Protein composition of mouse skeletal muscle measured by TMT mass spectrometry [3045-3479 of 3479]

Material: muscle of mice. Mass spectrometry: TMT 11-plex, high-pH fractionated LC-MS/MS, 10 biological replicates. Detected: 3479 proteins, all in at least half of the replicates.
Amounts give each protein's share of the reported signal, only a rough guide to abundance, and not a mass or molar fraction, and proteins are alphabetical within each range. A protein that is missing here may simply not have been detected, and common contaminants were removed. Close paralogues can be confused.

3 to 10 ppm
Gene	Protein
5031439G07Rik	RIKEN cDNA 5031439G07 gene
9030624J02Rik	RIKEN cDNA 9030624J02 gene
A1E5T5	Tctex-1
Abcb6	ATP-binding cassette sub-family B member 6
Abhd5	1-acylglycerol-3-phosphate O-acyltransferase ABHD5
Ablim3	Actin-binding LIM protein 3
Acbd3	Acyl-Coenzyme A binding domain containing 3, isoform CRA_b
Acbd5	Acyl-CoA-binding domain-containing protein 5
Ache	Carboxylic ester hydrolase
Adcy5	Adenylate cyclase type 5
Ago3	Protein argonaute-3
Agpat4	1-acyl-sn-glycerol-3-phosphate acyltransferase delta
Agps	Alkylglycerone-phosphate synthase
Ahsa2	Activator of 90 kDa heat shock protein ATPase homolog 2
Ak6	Adenylate kinase isoenzyme 6
Aldh3a2	Aldehyde dehydrogenase
Alg2	Alpha-1,3/1,6-mannosyltransferase ALG2
Ankfy1	Ankyrin repeat and FYVE domain containing 1
Ankrd28	Serine/threonine-protein phosphatase 6 regulatory ankyrin repeat subunit A
Apoc3	Apolipoprotein C-III
Aqp1	Aquaporin-1
Aqp4	Aquaporin-4
Arhgap31	Rho GTPase-activating protein 31
Arhgef17	Rho guanine nucleotide exchange factor 17
Arl1	ADP-ribosylation factor-like protein 1
Arl2	ADP-ribosylation factor-like protein 2
Atg4a-ps	Cysteine protease
Atg7	Ubiquitin-like modifier-activating enzyme ATG7
Atp13a1	Endoplasmic reticulum transmembrane helix translocase
Atp2b4	Calcium-transporting ATPase
Atp6v1h	V-type proton ATPase subunit H
Atpaf2	ATP synthase mitochondrial F1 complex assembly factor 2
B3galnt2	UDP-GalNAc:beta-1,3-N-acetylgalactosaminyltransferase 2
Bag1	BAG family molecular chaperone regulator 1
Bag6	Large proline-rich protein BAG6
Baz1b	Tyrosine-protein kinase BAZ1B
Bin2	Bridging integrator 2
Birc6	Uncharacterized protein
Bod1l	Biorientation of chromosomes in cell division protein 1-like 1
Borcs7	BLOC-1-related complex subunit 7
C1ra	Complement component 1, r subcomponent
C1s1	Complement component 1, s subcomponent 1
C5	Complement C5
C7	Complement component C7
Ca5b	Carbonic anhydrase 5B, mitochondrial
Cab39l	Calcium-binding protein 39-like
Cadm3	Cell adhesion molecule 3
Cadm4	Cell adhesion molecule 4
Cask	Peripheral plasma membrane protein CASK
Cbr3	Carbonyl reductase [NADPH] 3
Cc2d1a	Coiled-coil and C2 domain-containing protein 1A
Ccar2	Cell cycle and apoptosis regulator protein 2
Ccdc90b	Coiled-coil domain-containing protein 90B, mitochondrial
Ccny	Cyclin-Y
Cd93	Complement component C1q receptor
Celf1	CUGBP Elav-like family member 1
Cep131	Centrosomal protein of 131 kDa
Cep85	Centrosomal protein of 85 kDa
Chmp1b2	Charged multivesicular body protein 1B2
Clec10a	C-type lectin domain family 10 member A
Cmc2	COX assembly mitochondrial protein 2 homolog
Cmtr1	Cap-specific mRNA (nucleoside-2'-O-)-methyltransferase 1
Cnksr1	Connector enhancer of kinase suppressor of Ras 1
Col11a2	Collagen alpha-2(XI) chain
Commd1	COMM domain containing 1
Commd2	COMM domain containing 2
Commd3	COMM domain-containing protein 3
Copz1	Coatomer subunit zeta-1
Cpne2	Copine-2
Cradd	Death domain-containing protein CRADD
Csk	Tyrosine-protein kinase CSK
Csnk2a2	Uncharacterized protein
Cstf2t	Cleavage stimulation factor subunit 2 tau variant
Ctdp1	Uncharacterized protein
Ctnna2	Catenin alpha-2
Ctsa	Carboxypeptidase
Cyfip1	Cytoplasmic FMR1-interacting protein 1
Cyp2e1	Cytochrome P450 2E1
Dcxr	L-xylulose reductase
Ddrgk1	DDRGK domain-containing protein 1
Ddx42	ATP-dependent RNA helicase DDX42
Dennd4c	DENN domain-containing protein 4C
Dmtn	Dematin
Dnajc2	DnaJ homolog subfamily C member 2
Dnajc5	Dnajc5 protein
Dnm1	Dynamin-1
Dnph1	5-hydroxymethyl-dUMP N-hydrolase
Dpp7	Dipeptidyl peptidase 2
Dsp	Desmoplakin
Dus3l	tRNA-dihydrouridine(47) synthase
Dusp13a	Dual specificity protein phosphatase 13A
Dym	Dymeclin
Eef1e1	Eukaryotic translation elongation factor 1 epsilon-1
Eef2k	Eukaryotic elongation factor 2 kinase
Ehhadh	Peroxisomal bifunctional enzyme
Ei24	Etoposide induced 2.4 mRNA
Eif1b	Eukaryotic translation initiation factor 1b
Eif2s3x	Uncharacterized protein
Elac2	Zinc phosphodiesterase ELAC protein 2
Emc10	ER membrane protein complex subunit 10
Emc4	ER membrane protein complex subunit 4
Emc8	Uncharacterized protein
Emc9	ER membrane protein complex subunit 9
Entpd2	Ectonucleoside triphosphate diphosphohydrolase 2
Epn1	Epsin-1
Ero1l	Ero1l protein
Exoc1	Exocyst complex component 1
Exoc2	Exocyst complex component 2
Exoc5	Exocyst complex component 5
Exoc7	Exocyst complex component 7, isoform CRA_b
F12	Coagulation factor XII
Fcho2	F-BAR domain only protein 2
Fdx2	Ferredoxin-2, mitochondrial
Fdxr	NADPH:adrenodoxin oxidoreductase, mitochondrial
Fhit	Bis(5'-adenosyl)-triphosphatase
Fnbp1	Formin-binding protein 1
Fryl	FRY-like transcription coactivator
Gabarapl2	Gamma-aminobutyric acid receptor-associated protein-like 2
Galt	Galactose-1-phosphate uridylyltransferase
Gatc	Glutamyl-tRNA(Gln) amidotransferase subunit C, mitochondrial
Ghitm	Growth hormone-inducible transmembrane protein
Gigyf2	GRB10-interacting GYF protein 2
Git1	ARF GTPase-activating protein GIT1
Glrx2	Glrx2 protein
Gm1966	Interferon-induced very large GTPase 1
Gm2a	Ganglioside GM2 activator
Gm4788	Complement factor H-related protein
Gnao1	Guanine nucleotide-binding protein G(o) subunit alpha
Gnb4	Guanine nucleotide-binding protein subunit beta-4
Gnl3	Uncharacterized protein
Gnpda2	Glucosamine-6-phosphate deaminase 2
Golga7	Golgin subfamily A member 7
Golgb1	Golgb1 protein
Grwd1	Glutamate-rich WD repeat-containing protein 1
Gstt2	Glutathione S-transferase theta-2
Haghl	Hydroxyacylglutathione hydrolase-like protein
Hax1	HCLS1-associated protein X-1
Hbb-y	Hemoglobin subunit epsilon-Y2
HBB1	Hemoglobin beta chain subunit
Hddc2	5'-deoxynucleotidase HDDC2
Htt	Huntingtin
Idi1	Isopentenyl-diphosphate Delta-isomerase 1
Ik	Uncharacterized protein
Impa2	Inositol-1-monophosphatase
Ipo9	Importin-9
Irak4	Interleukin-1 receptor-associated kinase 4
Irga4	Immunity-related GTPase family member a4
Itga5	Integrin alpha-5
Itgb1bp2	Integrin beta-1-binding protein 2
Itgb2	Integrin beta-2
Kank3	KN motif and ankyrin repeat domains 3
Kcna7	Potassium voltage-gated channel subfamily A member 7
Kif21a	Kinesin-like protein KIF21A
Kif2a	Kinesin-like protein
Ky	Kyphoscoliosis peptidase
Lamtor3	Ragulator complex protein LAMTOR3
Larp4b	La-related protein 4B
Lemd3	Inner nuclear membrane protein Man1
Lias	Lipoyl synthase, mitochondrial
Lrrc14b	Leucine-rich repeat-containing protein 14B
Lyn	Tyrosine-protein kinase
Lyrm4	LYR motif-containing protein 4
Macroh2a2	Core histone macro-H2A.2
Magohb	Mago nashi protein
Manba	Beta-mannosidase
Map1lc3a	Microtubule-associated protein 1 light chain 3 alpha
Mapkapk3	MAP kinase-activated protein kinase 3
Mcfd2	Multiple coagulation factor deficiency 2 isoform 1
Mdga1	MAM domain-containing glycosylphosphatidylinositol anchor protein 1
Mecp2	Methyl-CpG-binding protein 2
Mfap1b	Microfibrillar-associated protein 1B
Mfap2	Microfibril-associated glycoprotein 1
Mme	Neprilysin
Mpp3	MAGUK p55 subfamily member 3
Mrpl4	Large ribosomal subunit protein uL4m
Mrpl55	Large ribosomal subunit protein mL55
Mrps12	Small ribosomal subunit protein uS12m
Mrps6	Small ribosomal subunit protein bS6m
Mrps9	Mitochondrial ribosomal protein S9, isoform CRA_b
Myl10	Myosin regulatory light chain 10
Myo10	Unconventional myosin-X
Myo15	Myosin XV
Myo1d	Unconventional myosin-Id
Myo1e	Unconventional myosin-Ie
Nadk2	NAD kinase 2, mitochondrial
Nasp	Nuclear autoantigenic sperm protein
Nbas	Neuroblastoma-amplified sequence
Nck2	Cytoplasmic protein NCK2
Nckap1	Nck-associated protein 1
Ncoa5	Nuclear receptor coactivator 5
Ndrg3	Ndrg3 protein
Nfia	Nuclear factor 1 A-type
Nfix	Nuclear factor 1 X-type
Nisch	Nischarin
Nmral1	NmrA-like family domain-containing protein 1
Nras	Nras protein
Ntan1	Protein N-terminal asparagine amidohydrolase
Nubp1	Cytosolic Fe-S cluster assembly factor NUBP1
Nudt19	Acyl-coenzyme A diphosphatase NUDT19
Nup133	Uncharacterized protein
Nup155	MKIAA0791 protein
Nup54	Nuclear pore complex protein Nup54
Nup98	Nuclear pore complex protein Nup98-Nup96
Nxn	Nucleoredoxin
Ogdhl	Oxoglutarate dehydrogenase-like
Opa3	Optic atrophy 3 protein homolog
Orc4	Origin recognition complex subunit 4
Osbpl10	Oxysterol-binding protein-related protein 10
OTTMUSPWKG00059374	Irgm1
Otud7b	OTU domain-containing protein 7B
Oxr1	Oxidation resistance protein 1
Pacs1	Phosphofurin acidic cluster sorting protein 1
Pacs2	Phosphofurin acidic cluster sorting protein 2
Papln	Papilin
Pde4dip	Pde4dip protein
Pdha2	Pyruvate dehydrogenase E1 component subunit alpha, testis-specific form, mitochondrial
Pecam1	Platelet endothelial cell adhesion molecule
Phldb1	Pleckstrin homology-like domain family B member 1
Pi4ka	Phosphatidylinositol 4-kinase alpha
Pigs	Uncharacterized protein
Pik3r4	Phosphatidylinositol 3 kinase, regulatory subunit, polypeptide 4, p150
Plcg1	1-phosphatidylinositol 4,5-bisphosphate phosphodiesterase gamma-1
Plxdc2	Plexin domain-containing protein 2
Plxna2	Plexin-A2
Pnkp	Bifunctional polynucleotide phosphatase/kinase
Pnpla2	Patatin-like phospholipase domain-containing protein 2
Ppfibp1	Liprin-beta-1
Ppie	Peptidyl-prolyl cis-trans isomerase E
Ppox	Protoporphyrinogen oxidase
Ppp1r12c	Protein phosphatase 1 regulatory subunit 12C
Ppp1r9b	Neurabin-2
Ppp4c	Serine/threonine-protein phosphatase 4 catalytic subunit
Prkab1	Uncharacterized protein
Prodh	Proline dehydrogenase 1, mitochondrial
Psmd10	26S proteasome non-ATPase regulatory subunit 10
Ptbp2	Polypyrimidine tract-binding protein 2
Pygl	Alpha-1,4 glucan phosphorylase
Pyurf	Protein preY, mitochondrial
Q61934	Myosin heavy chain
Q7M084	Kininogen, LMW
Rab11fip5	MKIAA0857 protein
Rab24	Ras-related protein Rab-24
Rab3gap1	Rab3 GTPase-activating protein catalytic subunit
Rab8a	Uncharacterized protein
Rac2	Ras-related C3 botulinum toxin substrate 2
Raf1	RAF proto-oncogene serine/threonine-protein kinase
Ranbp10	Ran-binding protein 10
Rbm10	RNA-binding protein 10
Rchy1	Ring finger and CHY zinc finger domain containing 1
Rdh13	Retinol dehydrogenase 13
Rheb	GTP-binding protein Rheb
Rhot2	Mitochondrial Rho GTPase 2
Rmnd5a	E3 ubiquitin-protein ligase RMND5A
Rnase4	Rnase4 protein
Rps6ka5	Ribosomal protein S6 kinase alpha-5
Rufy1	RUN and FYVE domain-containing protein 1
Sarm1	NAD(+) hydrolase SARM1
Sart3	Spliceosome associated factor 3, U4/U6 recycling protein
Sbf1	Myotubularin-related protein 5
Scfd2	Uncharacterized protein
Scyl2	SCY1-like protein 2
Sdhaf2	Succinate dehydrogenase assembly factor 2, mitochondrial
Sec16a	Protein transport protein Sec16A
Sec23ip	SEC23-interacting protein
Sec24a	Protein transport protein Sec24A
Sec24b	Sec24-related gene family, member B (S. cerevisiae)
Sec63	Translocation protein SEC63 homolog
Sept10	Septin-10
Serac1	Protein SERAC1
Serpinb9	Leukocyte elastase inhibitor
Sh3bp5l	SH3 domain-binding protein 5-like
Slc25a10	Mitochondrial dicarboxylate carrier
Smap1	Stromal membrane-associated protein 1
Smap2	Stromal membrane-associated protein 2
Smarcc2	SWI/SNF complex subunit SMARCC2
Smarce1	SWI/SNF-related matrix-associated actin-dependent regulator of chromatin subfamily E member 1
Smco1	Single-pass membrane and coiled-coil domain-containing protein 1
Snrpe	Small nuclear ribonucleoprotein E
Spag7	Sperm-associated antigen 7
Sparcl1	SPARC-like protein 1
Specc1	Cytospin-B
Srp19	Signal recognition particle 19 kDa protein
Srrm2	Serine/arginine repetitive matrix protein 2
Ssrp1	FACT complex subunit SSRP1
Stam2	Signal transducing adapter molecule 2
Stambp	Uncharacterized protein
Stx16	Syntaxin-16
Swi5	DNA repair protein SWI5 homolog
Tacc1	Transforming acidic coiled-coil-containing protein 1
Tagln3	Transgelin-3
Tars2	Threonine--tRNA ligase, mitochondrial
Tbc1d15	TBC1 domain family member 15
Tbc1d4	TBC1 domain family member 4
Tbc1d9b	TBC1 domain family member 9B
Tbcd	Tubulin-specific chaperone D
Tbl1xr1	F-box-like/WD repeat-containing protein TBL1XR1
Thbs3	Thrombospondin-3
Timm21	Mitochondrial import inner membrane translocase subunit Tim21
Timmdc1	Complex I assembly factor TIMMDC1, mitochondrial
Tmcc1	Transmembrane and coiled-coil domains protein 1
Tmed5	Uncharacterized protein
Tmlhe	Trimethyllysine dioxygenase, mitochondrial
Tmod2	Tropomodulin-2
Tns2	Tensin-2
Top1	DNA topoisomerase 1
Top3b	DNA topoisomerase
Tra2a	Transformer-2 protein homolog alpha
Trabd	TraB domain-containing protein
Trim25	E3 ubiquitin/ISG15 ligase TRIM25
Tsc22d1	TSC22 domain family protein 1
Tsc22d2	TSC22 domain family protein 2
Ttll12	Tubulin--tyrosine ligase-like protein 12
Tubg1	Tubulin gamma-1 chain
Uba5	Ubiquitin-like modifier-activating enzyme 5
Uba6	Ubiquitin-like modifier-activating enzyme 6
Ube2j1	Uncharacterized protein
Ube2r2	Ubiquitin-conjugating enzyme E2 R2
Ube3c	Ubiquitin-protein ligase E3C
Ube4a	Ubiquitin conjugation factor E4 A
Ubr1	E3 ubiquitin-protein ligase UBR1
Ubxn4	UBX domain containing 2, isoform CRA_a
Ufm1	Ubiquitin-fold modifier 1
Unc45a	Protein unc-45 homolog A
Upf2	Regulator of nonsense transcripts 2
Vps13d	Vacuolar protein sorting 13D
Vps18	Uncharacterized protein
Vta1	Vacuolar protein sorting-associated protein VTA1 homolog
Vwf	von Willebrand factor
Washc2	WASH complex subunit 2
Wdr77	Methylosome protein WDR77
Wipf3	WAS/WASL-interacting protein family member 3
Xpnpep3	Xaa-Pro aminopeptidase 3
Yars2	Tyrosine--tRNA ligase, mitochondrial
Ythdf1	YTH domain family 1, isoform CRA_a
Yy1	Transcriptional repressor protein YY1
Zbtb20	Zinc finger and BTB domain-containing protein 20
Zdhhc17	Palmitoyltransferase ZDHHC17
Zfr	Zinc finger RNA-binding protein
Znf207	BUB3-interacting and GLEBS motif-containing protein ZNF207

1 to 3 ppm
Symbol	Protein
Aldh1b1	Aldehyde dehydrogenase X, mitochondrial
Aldh1l2	Mitochondrial 10-formyltetrahydrofolate dehydrogenase
Ampd2	AMP deaminase 2
Ankle2	Ankyrin repeat and LEM domain-containing protein 2
Arf2	ADP-ribosylation factor 2
Atg4b	Cysteine protease
Atp1b3	Sodium/potassium-transporting ATPase subunit beta-3
Cdc42ep4	Cdc42 effector protein 4
Ces2g	Carboxylic ester hydrolase
Chmp6	Chromatin modifying protein 6
Cntrl	IB3/5-polypeptide
Cobll1	Cordon-bleu protein-like 1
Commd8	COMM domain containing 8
Csnk1e	Casein kinase I isoform epsilon
Ddx39	RNA helicase
Dgkz	Diacylglycerol kinase
Dpm1	Dolichol-phosphate mannosyltransferase subunit 1
Dr1	Uncharacterized protein
Dut	Deoxyuridine 5'-triphosphate nucleotidohydrolase
Ehd3	EH domain-containing protein 3
Entpd5	Ectonucleoside triphosphate diphosphohydrolase 5
Fmnl1	Formin-like protein 1
Gclc	Glutamate--cysteine ligase catalytic subunit
Gnai3	Uncharacterized protein
Hars2	Histidine--tRNA ligase, mitochondrial
Hexa	Beta-hexosaminidase subunit alpha
Irgq	Immunity-related GTPase family Q protein
Klc4	Kinesin light chain 4
Lgals3bp	Galectin-3-binding protein
Man2a1	Alpha-mannosidase 2
Mbnl2	Muscleblind-like 2 isoform 3
Mfge8	Lactadherin
Mgl2	Macrophage galactose N-acetyl-galactosamine specific lectin 2
Mprip	Myosin phosphatase Rho-interacting protein
Mrpl54	Large ribosomal subunit protein mL54
Mrps2	Small ribosomal subunit protein uS2m
Mtfp1	Uncharacterized protein
Naalad2	N-acetylated alpha-linked acidic dipeptidase 2, isoform CRA_a
Naprt	Nicotinate phosphoribosyltransferase
Necap1	MFLJ00061 protein
Niban2	Protein Niban 2
Nmt2	Glycylpeptide N-tetradecanoyltransferase 2
Nup35	Nucleoporin NUP35
Osbpl9	Oxysterol-binding protein
Pdcd4	Programmed cell death protein 4
Pfas	Phosphoribosylformylglycinamidine synthase
Pkig	cAMP-dependent protein kinase inhibitor gamma
Pml	Promyelocytic leukemia
Polr2d	DNA-directed RNA polymerase II subunit RPB4
Ppp1cc	Serine/threonine-protein phosphatase PP1-gamma catalytic subunit
Ppp2r2d	Serine/threonine-protein phosphatase 2A 55 kDa regulatory subunit B delta isoform
Ptk2	Focal adhesion kinase 1
Q3U452	ATP synthase subunit alpha
Q61297	Pancreatic alpha amylase isozyme
Q61930	Myosin tail domain-containing protein
Q6PIU9	Uncharacterized protein FLJ45252 homolog
Rab33b	Uncharacterized protein
Rabif	Guanine nucleotide exchange factor MSS4
Rap2b	Ras-related protein Rap-2
Rhoc	Rho-related GTP-binding protein RhoC
Sept5	Sept5 protein
Serpina1c	Alpha-1-antitrypsin 1-3
Sh2b1	SH2B adapter protein 1
Skp1	S-phase kinase-associated protein 1
Spata31d1e	Spermatogenesis associated 31 subfamily D, member 1E
Spata5	Spata5 protein
Stat5a	Signal transducer and activator of transcription
Stk26	Uncharacterized protein
Stk39	STE20/SPS1-related proline-alanine-rich protein kinase
Stom	Stomatin
Sugp2	SURP and G-patch domain-containing protein 2
Syk	Tyrosine-protein kinase
Syne2	Nesprin-2
Thrsp	Thyroid hormone responsive SPOT14 homolog (Rattus), isoform CRA_c
Tnx	Tenascin-X
Txlng	Gamma-taxilin
Uckl1	Uridine-cytidine kinase-like 1
Vac14	Protein VAC14 homolog
Wnk2	Serine/threonine-protein kinase WNK2
Zc3hav1	Zinc finger CCCH-type antiviral protein 1
Znfx1	NFX1-type zinc finger-containing protein 1

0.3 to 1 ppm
Gene	Protein name
Adss2	Adenylosuccinate synthetase isozyme 2
Aff4	AF4/FMR2 family member 4
Ahcyl2	Putative adenosylhomocysteinase 3
Aldoart2	Fructose-bisphosphate aldolase
Atp2b3	Calcium-transporting ATPase
Ckmt1	Creatine kinase, mitochondrial 1, ubiquitous, isoform CRA_a
Col4a5	Col4a5 protein
Fbn2	Fibrillin-2
Nudt6	Nudt6 protein
Osbpl2	Oxysterol-binding protein
Ppp2cb	Serine/threonine-protein phosphatase 2A catalytic subunit beta isoform
Rragc	Ras-related GTP-binding protein C
Stk25	Uncharacterized protein
Vamp2	Vesicle-associated membrane protein 2
Wwp2	E3 ubiquitin-protein ligase